## Os02g0595700, Elongation factor Tu in Oryza sativa

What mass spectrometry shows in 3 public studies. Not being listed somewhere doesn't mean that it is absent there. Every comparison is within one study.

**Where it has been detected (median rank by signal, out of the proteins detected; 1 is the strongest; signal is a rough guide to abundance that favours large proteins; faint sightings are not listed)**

shoot | #82 of 4300 (1 study)
shoot (Oryza sativa with Rhizoctonia solani) | #83 of 4300 (1 study)
leaf (Oryza sativa with Schizotetranychus oryzae) | #33 of 510 (1 study)

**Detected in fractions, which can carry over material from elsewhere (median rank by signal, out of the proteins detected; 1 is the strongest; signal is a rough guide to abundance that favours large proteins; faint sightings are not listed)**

shoot, extracellular vesicles (Oryza sativa with Rhizoctonia solani) | #340 of 3300 (1 study)
shoot, extracellular vesicles | #500 of 3900 (1 study)
mature grain, starch granules | #280 of 1200 (1 study)